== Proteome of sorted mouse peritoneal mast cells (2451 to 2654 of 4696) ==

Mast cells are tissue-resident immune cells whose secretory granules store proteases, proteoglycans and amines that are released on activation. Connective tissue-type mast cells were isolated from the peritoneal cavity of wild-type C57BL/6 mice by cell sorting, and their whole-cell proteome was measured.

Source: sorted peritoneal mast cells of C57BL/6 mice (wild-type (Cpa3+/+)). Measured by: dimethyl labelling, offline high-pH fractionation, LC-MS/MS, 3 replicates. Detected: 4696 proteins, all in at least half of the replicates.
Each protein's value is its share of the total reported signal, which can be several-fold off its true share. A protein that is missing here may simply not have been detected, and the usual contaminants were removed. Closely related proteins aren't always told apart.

Stap1 [Q9JM90]: 14 ppm; Cpox [P36552]: 14 ppm; Dync1li2 [Q6PDL0]: 14 ppm; Ppp4r2 [Q0VGB7]: 14 ppm; Kyat3 [Q71RI9]: 14 ppm; Ncln [Q8VCM8]: 14 ppm; Fcho2 [Q3UQN2]: 14 ppm; Htatsf1 [Q8BGC0]: 14 ppm; Ilvbl [Q8BU33]: 14 ppm; Zmynd8 [Q3U1M7]: 14 ppm; Jmjd6 [Q9ERI5]: 14 ppm; Exosc3 [Q7TQK4]: 14 ppm; Emb [P21995]: 14 ppm; Rtf1 [A2AQ19]: 14 ppm; Cpsf3 [Q9QXK7]: 14 ppm; Cert1 [Q9EQG9]: 14 ppm; Selp [Q01102]: 14 ppm.
Cers2 [Q924Z4]: 14 ppm; Pik3ap1 [Q9EQ32]: 14 ppm; Smu1 [Q3UKJ7]: 14 ppm; Rftn1 [Q6A0D4]: 14 ppm; Ptp4a2/Ptp4a1 [O70274]: 14 ppm; Rmdn3 [Q3UJU9]: 14 ppm; Smarcb1 [Q9Z0H3]: 14 ppm; Yy1 [Q00899]: 14 ppm; Ddi2 [A2ADY9]: 14 ppm; Ndufb9 [Q9CQJ8]: 14 ppm; Eloa [Q8CB77]: 14 ppm; Bnip1 [Q6QD59]: 14 ppm; Snx17 [Q8BVL3]: 14 ppm; Eed [Q921E6]: 14 ppm; Itga2 [Q62469]: 14 ppm; Lcp2 [Q60787]: 14 ppm; Nudcd3 [Q8R1N4]: 14 ppm.
Ndufb4 [Q9CQC7]: 14 ppm; Pnpt1 [Q8K1R3]: 14 ppm; Dcxr [Q91X52]: 14 ppm; Gmppb [Q8BTZ7]: 14 ppm; Nmi [O35309]: 14 ppm; Snx4 [Q91YJ2]: 14 ppm; Pxn [Q8VI36]: 14 ppm; Rbm33 [Q9CXK9]: 14 ppm; Cd180 [Q62192]: 14 ppm; Trappc12 [Q8K2L8]: 14 ppm; Abt1 [Q9QYL7]: 14 ppm; Ndufab1 [Q9CR21]: 14 ppm; Lamtor3 [O88653]: 14 ppm; Nif3l1 [Q9EQ80]: 14 ppm; Prex1 [Q69ZK0]: 14 ppm; Msi2 [Q920Q6]: 14 ppm; Gbf1 [Q6DFZ1]: 14 ppm.
Kank2 [Q8BX02]: 14 ppm; Znf22 [Q9ERU3]: 14 ppm; Nme3 [Q9WV85]: 14 ppm; Bcas3 [Q8CCN5]: 14 ppm; Pus10 [Q9D3U0]: 14 ppm; Rbm42 [Q91V81]: 14 ppm; Fip1l1 [Q9D824]: 14 ppm; Pex14 [Q9R0A0]: 14 ppm; Itgal [P24063]: 14 ppm; Gng5 [Q80SZ7]: 14 ppm; Arfgef1 [G3X9K3]: 14 ppm; Nub1 [P54729]: 14 ppm; Ppm1b [P36993]: 14 ppm; Limd2 [Q8BGB5]: 14 ppm; Atp11c [Q9QZW0]: 14 ppm; Mrpl53 [Q9D1H8]: 14 ppm; Umps [P13439]: 13 ppm.
Sf3b5 [Q923D4]: 13 ppm; Gga1 [Q8R0H9]: 13 ppm; Gtpbp4 [Q99ME9]: 13 ppm; Nol11 [Q8BJW5]: 13 ppm; Fes [P16879]: 13 ppm; Dnajb1 [Q9QYJ3]: 13 ppm; Usp15 [Q8R5H1]: 13 ppm; Lrrc8c [Q8R502]: 13 ppm; Nptn [P97300]: 13 ppm; Ctps1 [P70698]: 13 ppm; Slc15a4 [Q91W98]: 13 ppm; Gga2 [Q6P5E6]: 13 ppm; Sec63 [Q8VHE0]: 13 ppm; Amdhd2 [Q8JZV7]: 13 ppm; Myh7 [Q91Z83]: 13 ppm; Nln [Q91YP2]: 13 ppm; Atad1 [Q9D5T0]: 13 ppm.
Metap1 [Q8BP48]: 13 ppm; Naa50 [Q6PGB6]: 13 ppm; Coq9 [Q8K1Z0]: 13 ppm; Itm2b [O89051]: 13 ppm; Nlrx1 [Q3TL44]: 13 ppm; Lyar [Q08288]: 13 ppm; Mycbp [Q9EQS3]: 13 ppm; Cd79a [P11911]: 13 ppm; Ctnna1 [P26231]: 13 ppm; Cxcl13 [O55038]: 13 ppm; Ctnnd1 [P30999]: 13 ppm; Fli1 [P26323]: 13 ppm; Pigs [Q6PD26]: 13 ppm; Dapp1 [Q9QXT1]: 13 ppm; Ykt6 [Q9CQW1]: 13 ppm; Emg1 [O35130]: 13 ppm; Marcks [P26645]: 13 ppm.
Mydgf [Q9CPT4]: 13 ppm; Nenf [Q9CQ45]: 13 ppm; Nck2 [O55033]: 13 ppm; Synrg [Q5SV85]: 13 ppm; Lsm14a [Q8K2F8]: 13 ppm; Msr1 [P30204]: 13 ppm; Srsf5 [O35326]: 13 ppm; Dip2b [Q3UH60]: 13 ppm; Cpsf1 [Q9EPU4]: 13 ppm; Fam3c [Q91VU0]: 13 ppm; Cpped1 [Q8BFS6]: 13 ppm; Znf326 [O88291]: 13 ppm; Tsfm [Q9CZR8]: 13 ppm; Gimap1 [P70224]: 13 ppm; Cdk11b [P24788]: 13 ppm; Ldhb [P16125]: 13 ppm; Nudt3 [Q9JI46]: 13 ppm.
Ppie [Q9QZH3]: 13 ppm; Unc45a [Q99KD5]: 13 ppm; Hvcn1 [Q3U2S8]: 13 ppm; Tnnt3 [Q9QZ47]: 13 ppm; Hmgb3 [O54879]: 13 ppm; Acat2 [Q8CAY6]: 13 ppm; Poldip3 [Q8BG81]: 13 ppm; Tbc1d2b [Q3U0J8]: 13 ppm; Ddc [O88533]: 13 ppm; Rcn1 [Q05186]: 13 ppm; Synj1 [Q8CHC4]: 13 ppm; Tdrd3 [Q91W18]: 13 ppm; Sh3gl1 [Q62419]: 13 ppm; Tbck [Q8BM85]: 13 ppm; Isoc2a [P85094]: 13 ppm; Ufsp2 [Q99K23]: 13 ppm; Gtf2f1 [Q3THK3]: 13 ppm.
Map2k1 [P31938]: 12 ppm; Pdcd6 [P12815]: 12 ppm; Asap1 [Q9QWY8]: 12 ppm; Vps11 [Q91W86]: 12 ppm; Tuba8 [Q9JJZ2]: 12 ppm; Prpsap1 [Q9D0M1]: 12 ppm; Txndc12 [Q9CQU0]: 12 ppm; Htra2 [Q9JIY5]: 12 ppm; Snrpf [P62307]: 12 ppm; Mapre2 [Q8R001]: 12 ppm; S100a10 [P08207]: 12 ppm; Cdipt [Q8VDP6]: 12 ppm; Wdr36 [Q3TA68]: 12 ppm; Zeb2 [Q9R0G7]: 12 ppm; Ythdf2 [Q91YT7]: 12 ppm; Xpo5 [Q924C1]: 12 ppm; Prkca [P20444]: 12 ppm.
H2-Eb1 [P20040]: 12 ppm; Tmem63a [Q91YT8]: 12 ppm; Gtf2b [P62915]: 12 ppm; Ubxn1 [Q922Y1]: 12 ppm; Sms [P97355]: 12 ppm; Stab1 [Q8R4Y4]: 12 ppm; Pdxdc1 [Q99K01]: 12 ppm; Aarsd1 [Q3THG9]: 12 ppm; Aldh18a1 [Q9Z110]: 12 ppm; Lrba [Q9ESE1]: 12 ppm; Taf7 [Q9R1C0]: 12 ppm; Armt1 [A6H630]: 12 ppm; Pfdn4 [E9Q6U4]: 12 ppm; Vps28 [Q9D1C8]: 12 ppm; Cald1 [Q8VCQ8]: 12 ppm; Bod1l [E9Q6J5]: 12 ppm; Faf1 [P54731]: 12 ppm.
Gimap9 [G3X987]: 12 ppm; Rab29 [Q91YQ1]: 12 ppm; Sp2 [Q9D2H6]: 12 ppm; Ndufs5 [Q99LY9]: 12 ppm; Nup37 [Q9CWU9]: 12 ppm; Prkd2 [Q8BZ03]: 12 ppm; Nat2 [P50295]: 12 ppm; Gosr2 [O35166]: 12 ppm; Rbm3 [O89086]: 12 ppm; Vps45 [P97390]: 12 ppm; Pik3c2b [E9QAN8]: 12 ppm; Gclc [P97494]: 12 ppm; Wdr33 [Q8K4P0]: 12 ppm; Soat2 [O88908]: 12 ppm; Notch2 [O35516]: 12 ppm; Pcyox1 [Q9CQF9]: 12 ppm; Aqr [Q8CFQ3]: 12 ppm.
Rnf20 [Q5DTM8]: 12 ppm; Cog5 [Q8C0L8]: 12 ppm; Taf15 [Q8BQ46]: 12 ppm; Zzef1 [Q5SSH7]: 12 ppm; Hagh [Q99KB8]: 12 ppm; Dok2 [O70469]: 12 ppm; Bcl10 [Q9Z0H7]: 12 ppm; Pcbd2 [Q9CZL5]: 12 ppm; Tln2 [Q71LX4]: 12 ppm; Lzic [Q8K3C3]: 12 ppm; Sdcbp [O08992]: 12 ppm; Nipbl [Q6KCD5]: 12 ppm; Kpna1 [Q60960]: 12 ppm; Usp25 [P57080]: 12 ppm; Ss18 [Q62280]: 12 ppm; Ccdc6 [D3YZP9]: 12 ppm; Stxbp3 [Q60770]: 12 ppm.